Title: A0A5F4CH63 (Ig-like domain-containing protein) in Canis lupus

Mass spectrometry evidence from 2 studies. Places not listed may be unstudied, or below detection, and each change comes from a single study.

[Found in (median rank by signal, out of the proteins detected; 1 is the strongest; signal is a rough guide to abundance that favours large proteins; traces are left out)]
  cerebrospinal fluid; #600 of 1000 (1 study)
  mammary tumor; #1100 of 2000 (1 study)

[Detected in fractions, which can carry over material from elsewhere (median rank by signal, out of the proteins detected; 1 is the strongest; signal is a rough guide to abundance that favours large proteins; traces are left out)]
  cerebrospinal fluid, SEC fraction 4; #140 of 1100 (1 study)
  cerebrospinal fluid, SEC fraction 5; #270 of 1200 (1 study)
  cerebrospinal fluid, depleted of abundant proteins; #260 of 1100 (1 study)